Canis lupus HMGCL 3-hydroxy-3-methylglutaryl-CoA lyase

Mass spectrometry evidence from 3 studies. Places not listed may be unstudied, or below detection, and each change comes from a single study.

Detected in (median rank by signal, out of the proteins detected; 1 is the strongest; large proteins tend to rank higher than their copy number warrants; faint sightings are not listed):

- endothelial colony-forming cells	rank 1900 of 7200 (1 study)
- SI-6 cells (Canis lupus familiaris with Influenza A virus)	rank 910 of 1300 (1 study)

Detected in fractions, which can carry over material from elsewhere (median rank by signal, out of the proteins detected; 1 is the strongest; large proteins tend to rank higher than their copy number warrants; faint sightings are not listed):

- cecum, mucus	rank 540 of 2700 (1 study)
- proximal colon, mucus	rank 800 of 3200 (1 study)
- distal colon, mucus	rank 870 of 3600 (1 study)
- ileum, mucus	rank 860 of 3100 (1 study)
- duodenum, mucus	rank 920 of 3300 (1 study)
- jejunum, mucus	rank 940 of 3500 (1 study)